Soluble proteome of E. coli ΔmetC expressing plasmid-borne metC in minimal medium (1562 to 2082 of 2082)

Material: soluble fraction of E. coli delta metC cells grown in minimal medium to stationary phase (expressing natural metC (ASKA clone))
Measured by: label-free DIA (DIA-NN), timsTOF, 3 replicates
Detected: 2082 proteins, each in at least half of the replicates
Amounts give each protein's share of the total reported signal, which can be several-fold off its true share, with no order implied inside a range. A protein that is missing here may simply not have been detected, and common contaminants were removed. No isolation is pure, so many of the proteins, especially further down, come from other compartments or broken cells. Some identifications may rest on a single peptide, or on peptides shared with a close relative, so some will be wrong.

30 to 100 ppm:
L-amino acid N-acetyltransferase AaaT (aaaT) [P46854]
Isocitrate dehydrogenase kinase/phosphatase (aceK) [P11071]
HTH-type transcriptional regulator AcrR (acrR) [P0ACS9]
Aldehyde reductase Ahr (ahr) [P27250]
N-acetylmuramoyl-L-alanine amidase AmiC (amiC) [P63883]
Protein AsmA (asmA) [P28249]
Regulatory protein AtoC (atoC) [Q06065]
Outer membrane protein assembly factor BamE (bamE) [P0A937]
Transcriptional regulatory protein BasR (basR) [P30843]
Bifunctional ligase/repressor BirA (birA) [P06709]
DNA-binding transcriptional regulator BolA (bolA) [P0ABE2]
Multifunctional CCA protein (cca) [P06961]
Cell division activator CedA (cedA) [P0AE60]
PTS system N,N'-diacetylchitobiose-specific EIIB component (chbB) [P69795]
Protein phosphatase CheZ (cheZ) [P0A9H9]
ATP-dependent Clp protease adapter protein ClpS (clpS) [P0A8Q6]
tRNA U34 carboxymethyltransferase (cmoB) [P76291]
Chaperedoxin (cnoX) [P77395]
Nicotinate-nucleotide--dimethylbenzimidazole phosphoribosyltransferase (cobT) [P36562]
Sensor histidine kinase CpxA (cpxA) [P0AE82]
Cysteine desulfurase CsdA (csdA) [Q46925]
Cold shock-like protein CspD (cspD) [P0A968]
Peptide transporter CstA (cstA) [P15078]
DNA-cytosine methyltransferase (dcm) [P0AED9]
1-deoxy-D-xylulose 5-phosphate reductoisomerase (dxr) [P45568]
HTH-type transcriptional regulator EbgR (ebgR) [P06846]
L-lysine 2,3-aminomutase (epmB) [P39280]
Exu regulon transcriptional regulator (exuR) [P0ACL2]
Fatty acid oxidation complex subunit alpha (fadB) [P21177]
Hydroxamate siderophore receptor FhuE (fhuE) [P16869]
Antigen 43 (flu) [P39180]
Peptidoglycan D,D-transpeptidase FtsI (ftsI) [P0AD68]
Quinoprotein glucose dehydrogenase (gcd) [P15877]
Sensory histidine kinase/phosphatase NtrB (glnL) [P0AFB5]
Glutamine transport system permease protein GlnP (glnP) [P0AEQ6]
Glutaminase 1 (glsA1) [P77454]
L-glyceraldehyde 3-phosphate reductase (gpr) [Q46851]
Glucarate dehydratase (gudD) [P0AES2]
DNA helicase IV (helD) [P15038]
Uroporphyrinogen-III synthase (hemD) [P09126]
Oxygen-dependent coproporphyrinogen-III oxidase (hemF) [P36553]
Histidine biosynthesis bifunctional protein HisIE (hisI) [P06989]
Transcriptional regulatory protein HprR (hprR) [P76340]
Ditrans,polycis-undecaprenyl-diphosphate synthase ((2E,6E)-farnesyl-diphosphate specific) (ispU) [P60472]
KDP operon transcriptional regulatory protein KdpE (kdpE) [P21866]
2-dehydro-3-deoxy-D-gluconate 5-dehydrogenase (kduD) [P37769]
Lipoprotein-releasing system transmembrane protein LolE (lolE) [P75958]
Lipopolysaccharide export system permease protein LptG (lptG) [P0ADC6]
Lipid-A-disaccharide synthase (lpxB) [P10441]
Lipid A biosynthesis lauroyltransferase (lpxL) [P0ACV0]
3-hydroxy-5-phosphonooxypentane-2,4-dione thiolase (lsrF) [P76143]
Transcriptional regulator LsrR (lsrR) [P76141]
Macrolide export protein MacA (macA) [P75830]
Fructokinase (mak) [P23917]
Maltose/maltodextrin-binding periplasmic protein (malE) [P0AEX9]
Maltose regulon regulatory protein MalI (malI) [P18811]
o-succinylbenzoate synthase (menC) [P29208]
D-methionine transport system permease protein MetI (metI) [P31547]
Acetaldehyde dehydrogenase (mhpF) [P77580]
Mannosyl-D-glycerate transport/metabolism system repressor MngR (mngR) [P13669]
Molybdopterin-guanine dinucleotide biosynthesis adapter protein (mobB) [P32125]
Peptidoglycan D,D-transpeptidase MrdA (mrdA) [P0AD65]
DNA mismatch repair protein MutH (mutH) [P06722]
N-acetylneuraminate lyase (nanA) [P0A6L4]
Endonuclease V (nfi) [P68739]
Murein hydrolase activator NlpD (nlpD) [P0ADA3]
Anaerobic ribonucleoside-triphosphate reductase (nrdD) [P28903]
GDP-mannose pyrophosphatase (nudK) [P37128]
Aspartate 1-decarboxylase (panD) [P0A790]
Pyridoxal kinase PdxY (pdxY) [P77150]
Aminoalkylphosphonate N-acetyltransferase (phnO) [P16691]
Sensor protein PhoQ (phoQ) [P23837]
Phosphate import ATP-binding protein PstB (pstB) [P0AAH0]
Protease 2 (ptrB) [P24555]
5-oxoprolinase subunit B (pxpB) [P0AAV4]
7-carboxy-7-deazaguanine synthase (queE) [P64554]
DNA-binding transcriptional repressor RacR (racR) [P76062]
Ribosome-associated ATPase (rbbA) [P37624]
Ribonuclease BN (rbn) [P0A8V0]
D-ribose pyranase (rbsD) [P04982]
RecBCD enzyme subunit RecD (recD) [P04993]
Recombination protein RecR (recR) [P0A7H6]
Ribosomal RNA large subunit methyltransferase E (rlmE) [P0C0R7]
Dual-specificity RNA pseudouridine synthase RluA (rluA) [P0AA37]
Ribonuclease D (rnd) [P09155]
Regulator of nucleoside diphosphate kinase (rnk) [P0AFW4]
Truncated inactive ribonuclease PH (rph) [P0CG19]
Ribose-5-phosphate isomerase B (rpiB) [P37351]
ECF RNA polymerase sigma-E factor (rpoE) [P0AGB6]
RNA pyrophosphohydrolase (rppH) [P0A776]
Ion-translocating oxidoreductase complex subunit C (rsxC) [P77611]
L-serine dehydratase 1 (sdaA) [P16095]
Shikimate transporter (shiA) [P76350]
RNA 2',3'-cyclic phosphodiesterase (thpR) [P37025]
Outer membrane protein TolC (tolC) [P02930]
DNA topoisomerase 3 (topB) [P14294]
Protein TusC (tusC) [P45531]
Altronate dehydratase (uxaA) [P42604]
Lipopolysaccharide glucosyltransferase WaaG (waaG) [P25740]
Putative lipopolysaccharide biosynthesis O-acetyl transferase WbbJ (wbbJ) [P37750]
Putative L,D-transpeptidase YafK (yafK) [P0AA99]
Putative HNH nuclease YajD (yajD) [P0AAQ2]
Putative cation/proton antiporter YbaL (ybaL) [P39830]
Uncharacterized lipoprotein YbaY (ybaY) [P77717]
Uncharacterized protein YbcH (ybcH) [P37325]
Putative glutamate--cysteine ligase 2 (ybdK) [P77213]
Ras-like GTPase YcjX (ycjX) [P76046]
Uncharacterized HTH-type transcriptional regulator YdcR (ydcR) [P77730]
Uncharacterized isomerase YddE (yddE) [P37757]
Protein YdhQ (ydhQ) [P77552]
Methylglyoxal reductase YeaE (yeaE) [P76234]
Uncharacterized lipoprotein YeaY (yeaY) [P0AA91]
Uncharacterized protein YedJ (yedJ) [P46144]
Prophage bactoprenol glucosyl transferase homolog (yfdH) [P77293]
Uncharacterized protein YffR (yffR) [P76549]
tRNA1(Val) (adenine(37)-N6)-methyltransferase (yfiC) [P31825]
Flap endonuclease Xni (ygdG) [P38506]
Uncharacterized protein YggL (yggL) [P38521]
Uncharacterized oxidoreductase YghA (yghA) [P0AG84]
Uncharacterized protein YgiM (ygiM) [P0ADT8]
UPF0306 protein YhbP (yhbP) [P67762]
Quercetin 2,3-dioxygenase (yhhW) [P46852]
Membrane protein insertase YidC (yidC) [P25714]
Uncharacterized HTH-type transcriptional regulator YijO (yijO) [P32677]
Protein YjdN (yjdN) [P16681]
Pyrimidine 5'-nucleotidase YjjG (yjjG) [P0A8Y1]
Toxin YjjJ (yjjJ) [P39410]
Probable dimethyl sulfoxide reductase chain YnfF (ynfF) [P77783]
Probable ketoamine kinase YniA (yniA) [P77739]
Putative NAD(P)-binding protein YraR (yraR) [P45469]
Galactofuranose-binding protein YtfQ (ytfQ) [P39325]

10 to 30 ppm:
HTH-type transcriptional activator AaeR (aaeR) [P67662]
Leucyl/phenylalanyl-tRNA--protein transferase (aat) [P0A8P1]
Acyl carrier protein phosphodiesterase (acpH) [P21515]
Biodegradative arginine decarboxylase (adiA) [P28629]
Aldehyde dehydrogenase B (aldB) [P37685]
DNA-3-methyladenine glycosylase 2 (alkA) [P04395]
L-asparaginase 2 (ansB) [P00805]
Protein ApaG (apaG) [P62672]
Arginine repressor (argR) [P0A6D0]
Protein AroM (aroM) [P0AE28]
Arsenical resistance operon repressor (arsR) [P37309]
HTH-type transcriptional regulator AscG (ascG) [P24242]
Regulatory protein AsnC (asnC) [P0ACI6]
Succinylornithine transaminase (astC) [P77581]
ATP synthase subunit c (atpE) [P68699]
Signal transduction histidine-protein kinase BarA (barA) [P0AEC5]
Bicyclomycin resistance protein (bcr) [P28246]
Cellulose biosynthesis protein BcsG (bcsG) [P37659]
HTH-type transcriptional repressor BdcR (bdcR) [P39334]
8-amino-7-oxononanoate synthase (bioF) [P12998]
Outer membrane lipoprotein Blc (blc) [P0A901]
Blue light- and temperature-regulated antirepressor BluF (bluF) [P75990]
Inducible lysine decarboxylase (cadA) [P0A9H3]
L-carnitine CoA-transferase (caiB) [P31572]
Chaperone modulatory protein CbpM (cbpM) [P63264]
HTH-type transcriptional dual regulator CecR (cecR) [P0ACU0]
Cyclopropane-fatty-acyl-phospholipid synthase (cfa) [P0A9H7]
Probable bifunctional chitinase/lysozyme (chiA) [P13656]
Cardiolipin synthase C (clsC) [P75919]
tRNA 5-carboxymethoxyuridine methyltransferase (cmoM) [P36566]
Adenosylcobalamin/alpha-ribazole phosphatase (cobC) [P52086]
HTH-type transcriptional repressor ComR (comR) [P75952]
Periplasmic protein CpxP (cpxP) [P0AE85]
Clamp-binding protein CrfC (crfC) [P0DM85]
CsgBAC operon transcriptional regulatory protein (csgD) [P52106]
Cation efflux system protein CusB (cusB) [P77239]
Cation efflux system protein CusC (cusC) [P77211]
Cation efflux system protein CusF (cusF) [P77214]
K(+)/H(+) antiporter NhaP2 (cvrA) [P76007]
HTH-type transcriptional regulator CynR (cynR) [P27111]
Alanine racemase, catabolic (dadX) [P29012]
Transcriptional regulatory protein DcuR (dcuR) [P0AD01]
Cell division protein DedD (dedD) [P09549]
Diguanylate cyclase DgcM (dgcM) [P77302]
HTH-type transcriptional regulator DicA (dicA) [P06966]
ATP-dependent DNA helicase DinG (dinG) [P27296]
D-malate dehydrogenase [decarboxylating] (dmlA) [P76251]
HTH-type transcriptional regulator DmlR (dmlR) [P76250]
Tat proofreading chaperone DmsD (dmsD) [P69853]
Replication restart protein DnaT (dnaT) [P0A8J2]
tRNA-dihydrouridine synthase B (dusB) [P0ABT5]
tRNA-dihydrouridine(16) synthase (dusC) [P33371]
Sensor histidine kinase EnvZ (envZ) [P0AEJ4]
Kdo(2)-lipid A phosphoethanolamine 7''-transferase (eptB) [P37661]
Biopolymer transport protein ExbB (exbB) [P0ABU7]
Exodeoxyribonuclease 10 (exoX) [P0AEK0]
Long-chain-fatty-acid--CoA ligase (fadD) [P69451]
Ferric citrate uptake sigma factor regulator FecR (fecR) [P23485]
Fe(2+) transport protein A (feoA) [P0AEL3]
Ferrichrome outer membrane transporter/phage receptor (fhuA) [P06971]
Iron(3+)-hydroxamate-binding protein FhuD (fhuD) [P07822]
Outer membrane usher protein FimD (fimD) [P30130]
Protein FimG (fimG) [P08190]
Flagellar hook-associated protein 3 (flgL) [P29744]
Negative regulator of flagellin synthesis (flgM) [P0AEM4]
RNA polymerase sigma factor FliA (fliA) [P0AEM6]
Flagellar hook-associated protein 2 (fliD) [P24216]
Dihydromonapterin reductase (folM) [P0AFS3]
S-formylglutathione hydrolase FrmB (frmB) [P51025]
Fructose-6-phosphate aldolase 1 (fsaA) [P78055]
Cell division protein FtsL (ftsL) [P0AEN4]
Probable peptidoglycan glycosyltransferase FtsW (ftsW) [P0ABG4]
Cell division protein FtsX (ftsX) [P0AC30]
L-fucose isomerase (fucI) [P69922]
Lactaldehyde reductase (fucO) [P0A9S1]
Fumarate hydratase class I, anaerobic (fumB) [P14407]
Glycerate 2-kinase (garK) [P23524]
Thiosulfate sulfurtransferase GlpE (glpE) [P0A6V5]
Glycerophosphodiester phosphodiesterase, periplasmic (glpQ) [P09394]
Thermoresistant gluconokinase (gntK) [P46859]
Glutathione transport system permease protein GsiC (gsiC) [P75798]
Guanine deaminase (guaD) [P76641]
Glutamyl-tRNA reductase (hemA) [P0A6X1]
Ferrochelatase (hemH) [P23871]
Heme chaperone HemW (hemW) [P52062]
Antitoxin HigA (higA) [P67701]
Histidine/lysine/arginine/ornithine transport ATP-binding protein HisP (hisP) [P07109]
5-hydroxyisourate hydrolase (hiuH) [P76341]
DNA polymerase III subunit delta (holA) [P28630]
DNA polymerase III subunit delta' (holB) [P28631]
Heat shock protein HslJ (hslJ) [P52644]
Heat shock protein 15 (hslR) [P0ACG8]
Hydrogenase 3 maturation protease (hycI) [P0AEV9]
Hydrogenase maturation factor HypB (hypB) [P0AAN3]
Carbamoyl dehydratase HypE (hypE) [P24193]
Transcriptional repressor IclR (iclR) [P16528]
5-keto-D-gluconate 5-reductase (idnO) [P0A9P9]
HTH-type transcriptional regulator IlvY (ilvY) [P05827]
Transposase InsC for insertion element IS2A (insC1/insC2/insC3/…) [P0CF40]
Prophage integrase IntA (intA) [P32053]
Prophage integrase IntF (intF) [P71298]
Prophage integrase IntS (intS) [P37326]
3-deoxy-D-manno-octulosonate 8-phosphate phosphatase KdsC (kdsC) [P0ABZ4]
Glutathione-regulated potassium-efflux system ancillary protein KefF (kefF) [P0A754]
Glutathione-regulated potassium-efflux system ancillary protein KefG (kefG) [P0A756]
Lipopolysaccharide assembly protein B (lapB) [P0AB58]
Constitutive lysine decarboxylase (ldcC) [P52095]
High-affinity branched-chain amino acid transport system permease protein LivM (livM) [P22729]
LPS-assembly protein LptD (lptD) [P31554]
Autoinducer 2-binding protein LsrB (lsrB) [P76142]
Maltose O-acetyltransferase (maa) [P77791]
HTH-type transcriptional regulator MalT (malT) [P06993]
PTS system mannose-specific EIIC component (manY) [P69801]
Macrodomain Ter protein (matP) [P0A8N0]
Endoribonuclease toxin MazF (mazF) [P0AE70]
Type IV methyl-directed restriction enzyme EcoKMcrB subunit (mcrB) [P15005]
Multidrug resistance protein MdtA (mdtA) [P76397]
2-succinylbenzoate--CoA ligase (menE) [P37353]
Isochorismate synthase MenF (menF) [P38051]
Penicillin-insensitive murein endopeptidase (mepA) [P0C0T5]
Magnesium-transporting ATPase, P-type 1 (mgtA) [P0ABB8]
4-hydroxy-2-oxovalerate aldolase (mhpE) [P51020]
Intermembrane phospholipid transport system lipoprotein MlaA (mlaA) [P76506]
Endolytic murein transglycosylase (mltG) [P28306]
tRNA 5-methylaminomethyl-2-thiouridine biosynthesis bifunctional protein MnmC (mnmC) [P77182]
Molybdopterin-synthase adenylyltransferase (moeB) [P12282]
Antitoxin MqsA (mqsA) [Q46864]
Phospho-N-acetylmuramoyl-pentapeptide-transferase (mraY) [P0A6W3]
Penicillin-binding protein 1A (mrcA) [P02918]
Peptidoglycan glycosyltransferase MrdB (mrdB) [P0ABG7]
Mechanosensitive channel MscK (mscK) [P77338]
Mannitol operon repressor (mtlR) [P0AF10]
HTH-type transcriptional regulator MurR (murR) [P77245]
DNA mismatch repair protein MutL (mutL) [P23367]
Formamidopyrimidine-DNA glycosylase (mutM) [P05523]
Adenine DNA glycosylase (mutY) [P17802]
Nicotinate-nucleotide adenylyltransferase (nadD) [P0A752]
N-acetylneuraminate epimerase (nanM) [P39371]
Periplasmic nitrate reductase (napA) [P33937]
Respiratory nitrate reductase 1 alpha chain (narG) [P09152]
Nitrate/nitrite sensor protein NarX (narX) [P0AFA2]
Endonuclease 8 (nei) [P50465]
Na(+)/H(+) antiporter NhaB (nhaB) [P0AFA7]
Transcriptional activator protein NhaR (nhaR) [P0A9G2]
Arylamine N-acetyltransferase (nhoA) [P77567]
Lipoprotein NlpE (nlpE) [P40710]
Lipoprotein NlpI (nlpI) [P0AFB1]
Anaerobic nitric oxide reductase transcription regulator NorR (norR) [P37013]
Dihydroneopterin triphosphate diphosphatase (nudB) [P0AFC0]
CTP pyrophosphohydrolase (nudG) [P77788]
Uncharacterized Nudix hydrolase NudL (nudL) [P43337]
Oligopeptide transport system permease protein OppC (oppC) [P0AFH6]
Phenylacetic acid degradation protein PaaY (paaY) [P77181]
Peptidyl-lysine N-acetyltransferase PatZ (patZ) [P76594]
Cyclic di-GMP phosphodiesterase PdeL (pdeL) [P21514]
HTH-type transcriptional regulator PgrR (pgrR) [P77333]
Low-affinity inorganic phosphate transporter PitA (pitA) [P0AFJ7]
Lysophospholipase L2 (pldB) [P07000]
Phosphate acyltransferase (plsX) [P27247]
Replication restart protein PriC (priC) [P23862]
Glycine betaine/proline betaine transport system permease protein ProW (proW) [P14176]
Phosphate starvation-inducible protein PsiF (psiF) [P0AFM4]
Phage shock protein B (pspB) [P0AFM9]
Sodium/proline symporter (putP) [P07117]
4-aminobutyrate aminotransferase PuuE (puuE) [P50457]
Orotate phosphoribosyltransferase (pyrE) [P0A7E3]
Protein QmcA (qmcA) [P0AA53]
Transcriptional regulatory protein QseB (qseB) [P52076]
Sensor protein QseC (qseC) [P40719]
Ribosome association toxin RatA (ratA) [P0AGL5]
Nickel/cobalt homeostasis protein RcnB (rcnB) [P64534]
Transcriptional repressor RcnR (rcnR) [P64530]
Outer membrane lipoprotein RcsF (rcsF) [P69411]
Ribosomal RNA dihydrouridine synthase (rdsA) [P37631]
RecBCD enzyme subunit RecB (recB) [P08394]
DNA replication and repair protein RecF (recF) [P0A7H0]
mRNA interferase toxin RelE (relE) [P0C077]
Non-specific ribonucleoside hydrolase RihC (rihC) [P22564]
Ribosomal protein bS6--L-glutamate ligase (rimK) [P0C0U4]
Ribosomal-protein-serine acetyltransferase (rimL) [P13857]
23S rRNA (uracil(747)-C(5))-methyltransferase RlmC (rlmC) [P75817]
mRNA endoribonuclease toxin LS (rnlA) [P52129]
Large ribosomal subunit protein bL36A (rpmJ) [P0A7Q6]
RNA polymerase sigma factor RpoH (rpoH) [P0AGB3]
RNA polymerase sigma factor RpoS (rpoS) [P13445]
Regulator of sigma-E protease RseP (rseP) [P0AEH1]
Ribosomal RNA small subunit methyltransferase F (rsmF) [P76273]
Ribosomal RNA small subunit methyltransferase J (rsmJ) [P68567]
NTE family protein RssA (rssA) [P0AFR0]
Regulator of RpoS (rssB) [P0AEV1]
Sensor protein RstB (rstB) [P18392]
RNA 3'-terminal phosphate cyclase (rtcA) [P46849]
HTH-type transcriptional regulator RutR (rutR) [P0ACU2]
Nuclease SbcCD subunit C (sbcC) [P13458]
Nuclease SbcCD subunit D (sbcD) [P0AG76]
Succinate dehydrogenase hydrophobic membrane anchor subunit (sdhD) [P0AC44]
FAD assembly factor SdhE (sdhE) [P64559]
Protein-export membrane protein SecG (secG) [P0AG99]
Protein nucleotidyltransferase SelO (selO) [P77649]
HTH-type transcriptional regulator SgrR (sgrR) [P33595]
Superoxide dismutase [Cu-Zn] (sodC) [P0AGD1]
Stress response kinase A (srkA) [P0C0K3]
Glucitol operon repressor (srlR) [P15082]
Protein Syd (syd) [P0A8U0]
tRNA-specific adenosine deaminase (tadA) [P68398]
Translocation and assembly module subunit TamB (tamB) [P39321]
Sec-independent protein translocase protein TatB (tatB) [P69425]
3'-5' ssDNA/RNA exonuclease TatD (tatD) [P27859]
Alpha-ketoglutarate-dependent taurine dioxygenase (tauD) [P37610]
PFL-like enzyme TdcE (tdcE) [P42632]
tRNA(Met) cytidine acetyltransferase TmcA (tmcA) [P76562]
Tol-Pal system protein TolQ (tolQ) [P0ABU9]
TorCAD operon transcriptional regulatory protein TorR (torR) [P38684]
tRNA uridine(34) hydroxylase (trhO) [P24188]
Elongation factor Tu 2 (tufB) [P0CE48]
Ubiquinone biosynthesis accessory factor UbiT (ubiT) [P64599]
HTH-type transcriptional regulator UidR (uidR) [P0ACT6]
HTH-type transcriptional regulator UlaR (ulaR) [P0A9W0]
Altronate oxidoreductase (uxaB) [P0A6L7]
Uxu operon transcriptional regulator (uxuR) [P39161]
DNA mismatch endonuclease Vsr (vsr) [P09184]
Lipopolysaccharide 1,6-galactosyltransferase (waaB) [P27127]
dTDP-fucosamine acetyltransferase (wecD) [P27832]
TDP-N-acetylfucosamine:lipid II N-acetylfucosaminyltransferase (wecF) [P56258]
ECA polysaccharide chain length modulation protein (wzzE) [P0AG00]
Putative xanthine dehydrogenase FAD-binding subunit XdhB (xdhB) [Q46800]
Tyrosine recombinase XerD (xerD) [P0A8P8]
Xylose isomerase (xylA) [P00944]
Xylose operon regulatory protein (xylR) [P0ACI3]
DNA gyrase inhibitor YacG (yacG) [P0A8H8]
UPF0231 protein YacL (yacL) [P0A8E5]
Putative beta-xylosidase (yagH) [P77713]
Uncharacterized protein YaiA (yaiA) [P0AAN5]
Uncharacterized protein YaiL (yaiL) [P51024]
Uncharacterized ABC transporter ATP-binding protein YbbA (ybbA) [P0A9T8]
Uncharacterized HTH-type transcriptional regulator YbcM (ybcM) [P77634]
Uncharacterized protein YbfE (ybfE) [P0AAU7]
Uncharacterized protein YbgA (ybgA) [P24252]
Uncharacterized protein YbiJ (ybiJ) [P0AAX3]
Putative NAD(P)-binding protein YbjT (ybjT) [P75822]
Uncharacterized protein YbjX (ybjX) [P75829]
Inner membrane protein YccF (yccF) [P0AB12]
UPF0225 protein YchJ (ychJ) [P37052]
Protein YciE (yciE) [P21363]
Uncharacterized protein YciY (yciY) [A5A613]
UPF0283 membrane protein YcjF (ycjF) [P0A8R7]
Uncharacterized protein YdcH (ydcH) [P0ACW6]
Uncharacterized lipoprotein YdcL (ydcL) [P64451]
Bifunctional polyhydroxybutyrate synthase / ABC transporter periplasmic binding protein (ydcS) [P76108]
Protein YdeP (ydeP) [P77561]
Uncharacterized oxidoreductase YdfI (ydfI) [P77260]
Uncharacterized protein YdhS (ydhS) [P77148]
Uncharacterized protein YdiE (ydiE) [P0ACX9]
Uncharacterized HTH-type transcriptional regulator YdjF (ydjF) [P77721]
NADH-specific methylglyoxal reductase (ydjG) [P77256]
Uncharacterized protein YdjY (ydjY) [P76220]
UPF0759 protein YecE (yecE) [P37348]
Antitoxin YefM (yefM) [P69346]
Uncharacterized fimbrial-like protein YehD (yehD) [P33343]
Uncharacterized protein YehS (yehS) [P33355]
Inner membrane protein YejM (yejM) [P0AD27]
Uncharacterized protein YfdI (yfdI) [P76507]
Uncharacterized protein YfeC (yfeC) [P0AD37]
Uncharacterized protein YfeK (yfeK) [Q47702]
Uncharacterized protein YfeY (yfeY) [P76537]
Alpha-2-macroglobulin (yfhM) [P76578]
Uncharacterized protein YgaC (ygaC) [P0AD53]
Uncharacterized protein YgaM (ygaM) [P0ADQ7]
Thiosulfate sulfurtransferase YgaP (ygaP) [P55734]
HTH-type transcriptional regulator YgaV (ygaV) [P77295]
Uncharacterized HTH-type transcriptional regulator YgbI (ygbI) [P52598]
5-formyltetrahydrofolate cyclo-ligase (ygfA) [P0AC28]
Uncharacterized oxidoreductase YgfF (ygfF) [P52037]
UPF0235 protein YggU (yggU) [P52060]
UPF0441 protein YgiB (ygiB) [P0ADT2]
UPF0313 protein YgiQ (ygiQ) [Q46861]
Inner membrane protein YhaH (yhaH) [P64590]
Pirin-like protein YhaK (yhaK) [P42624]
Ribonuclease toxin YhaV (yhaV) [P64594]
6-phosphogluconate phosphatase (yieH) [P31467]
Uncharacterized protein YigA (yigA) [P23305]
IMPACT family member YigZ (yigZ) [P27862]
UPF0381 protein YiiS (yiiS) [P32162]
Uncharacterized protein YjdI (yjdI) [P0AF59]
Putative dehydratase subunit YjiM (yjiM) [P39384]
Uncharacterized HTH-type transcriptional regulator YjiR (yjiR) [P39389]
Uncharacterized protein YjjA (yjjA) [P18390]
Uncharacterized protein YjjU (yjjU) [P39407]
Uncharacterized protein YkfB (ykfB) [P77162]
Uncharacterized protein YmfI (ymfI) [P75972]
Uncharacterized protein YmjA (ymjA) [P0ACV8]
Voltage-dependent anion channel-forming protein YneE (yneE) [P76146]
Probable anaerobic dimethyl sulfoxide reductase chain YnfG (ynfG) [P0AAJ1]
Putative zinc-binding protein YnfU (ynfU) [P0DSF4]
Uncharacterized protein YnjH (ynjH) [P76227]
Uncharacterized protein YoaC (yoaC) [P64490]
UPF0053 inner membrane protein YoaE (yoaE) [P0AEC0]
Uncharacterized protein YobH (yobH) [Q2MB16]
Uncharacterized oxidoreductase YohF (yohF) [P33368]
Uncharacterized protein YpfJ (ypfJ) [P64429]
Uncharacterized zinc-type alcohol dehydrogenase-like protein YphC (yphC) [P77360]
Uncharacterized protein YqiB (yqiB) [P0ADU7]
Inner membrane protein YqjE (yqjE) [P64585]
Uncharacterized protein YqjK (yqjK) [Q47710]
Uncharacterized protein YrdB (yrdB) [P45795]
Uncharacterized protein YrdD (yrdD) [P45771]
Putative membrane protein IgaA homolog (yrfF) [P45800]
GMP/IMP nucleotidase YrfG (yrfG) [P64636]
Zinc transport protein ZntB (zntB) [P64423]
HTH-type transcriptional regulator ZntR (zntR) [P0ACS5]
Transcriptional regulatory protein ZraR (zraR) [P14375]

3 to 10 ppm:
N-acetylgalactosamine-specific phosphotransferase enzyme IIB component 2 (agaV) [P42904]
Protein AmpE (ampE) [P0AE14]
6-phospho-beta-glucosidase AscB (ascB) [P24240]
Carnitinyl-CoA dehydratase (caiD) [P31551]
Protein-glutamate methylesterase/protein-glutamine glutaminase (cheB) [P07330]
Cytosine permease (codB) [P0AA82]
Prophage repressor CohE (cohE) [P75974]
C4-dicarboxylic acid transporter DauA (dauA) [P0AFR2]
Diguanylate cyclase DosC (dosC) [P0AA89]
3-ketoacyl-CoA thiolase FadI (fadI) [P76503]
Flavodoxin 2 (fldB) [P0ABY4]
Flagellar regulator flk (flk) [P15286]
Glutamate/gamma-aminobutyrate antiporter (gadC) [P63235]
Galactose-proton symporter (galP) [P0AEP1]
Protein GlcG (glcG) [P0AEQ1]
Glutamyl-Q tRNA(Asp) synthetase (gluQ) [P27305]
Glycerate 3-kinase (glxK) [P77364]
ATP-dependent RNA helicase HrpB (hrpB) [P37024]
Protein HtrL (htrL) [P25666]
Hydrogenase 2 maturation protease (hybD) [P37182]
Carbamoyltransferase HypF (hypF) [P30131]
Transposase InsG for insertion sequence element IS4 (insG) [P03835]
Alpha-ketoglutarate permease (kgtP) [P0AEX3]
Lipopolysaccharide export system protein LptC (lptC) [P0ADV9]
Transcriptional activator protein LysR (lysR) [P03030]
Multidrug resistance-like ATP-binding protein MdlA (mdlA) [P77265]
Multidrug resistance-like ATP-binding protein MdlB (mdlB) [P0AAG5]
1,4-dihydroxy-2-naphthoate octaprenyltransferase (menA) [P32166]
Galactose/methyl galactoside import ATP-binding protein MglA (mglA) [P0AAG8]
N-acetylmannosamine kinase (nanK) [P45425]
Respiratory nitrate reductase 1 beta chain (narH) [P11349]
HTH-type transcriptional repressor NemR (nemR) [P67430]
Protein NrdI (nrdI) [P0A772]
Gamma-aminobutyraldehyde dehydrogenase (patD) [P77674]
Probable cyclic di-GMP phosphodiesterase PdeA (pdeA) [P23842]
Probable cyclic di-GMP phosphodiesterase PdeK (pdeK) [P37649]
Probable cyclic di-GMP phosphodiesterase PdeN (pdeN) [P76446]
Alkaline phosphatase (phoA) [P00634]
Deoxyribodipyrimidine photo-lyase (phrB) [P00914]
Release factor glutamine methyltransferase (prmC) [P0ACC1]
Thiosulfate sulfurtransferase PspE (pspE) [P23857]
Phosphocarrier protein NPr (ptsO) [P0A9N0]
HTH-type transcriptional regulator PunR (punR) [P0ACR2]
Gamma-glutamyl-gamma-aminobutyrate hydrolase PuuD (puuD) [P76038]
2-keto-3-deoxy-L-rhamnonate aldolase (rhmA) [P76469]
Pyrimidine-specific ribonucleoside hydrolase RihA (rihA) [P41409]
Antitoxin RnlB (rnlB) [P52130]
Protein translocase subunit SecF (secF) [P0AG93]
DNA-3-methyladenine glycosylase 1 (tag) [P05100]
Tol-Pal system protein TolA (tolA) [P19934]
Trehalose-6-phosphate hydrolase (treC) [P28904]
sn-glycerol-3-phosphate import ATP-binding protein UgpC (ugpC) [P10907]
Lipopolysaccharide heptosyltransferase 3 (waaQ) [P25742]
Putative lipopolysaccharide heptosyltransferase 4 (waaU) [P27242]
Lipopolysaccharide core heptose(II) kinase WaaY (waaY) [P27240]
Uncharacterized N-acetyltransferase YafP (yafP) [Q47158]
Uncharacterized protein YafS (yafS) [P75672]
Uncharacterized protein YbhP (ybhP) [P0AAW1]
Uncharacterized protein YcgB (ycgB) [P29013]
Acetate CoA-transferase YdiF (ydiF) [P37766]
Uncharacterized protein YecH (yecH) [P46887]
Disulfide-bond oxidoreductase YfcG (yfcG) [P77526]
Protein YfgG (yfgG) [P64545]
UPF0053 inner membrane protein YfjD (yfjD) [P37908]
Putative esterase YheT (yheT) [P45524]
Uncharacterized protein YhfU (yhfU) [P64631]
Uncharacterized protein YhhA (yhhA) [P0ADX7]
Protein YibA (yibA) [P0ADK6]
Alpha-xylosidase (yicI) [P31434]
Uncharacterized protein YicN (yicN) [P0ADL3]
Uncharacterized HTH-type transcriptional regulator YihL (yihL) [P0ACM9]
Sulfofructosephosphate aldolase (yihT) [P32141]
Uncharacterized protein YjcZ (yjcZ) [P39267]
D-xylonate dehydratase YjhG (yjhG) [P39358]
Uncharacterized protein YkgG (ykgG) [P77433]
Inner membrane protein YlaC (ylaC) [P0AAS0]
Uncharacterized protein YnfD (ynfD) [P76172]
Uncharacterized protein YnjA (ynjA) [P76222]
Uncharacterized protein YqcC (yqcC) [Q46919]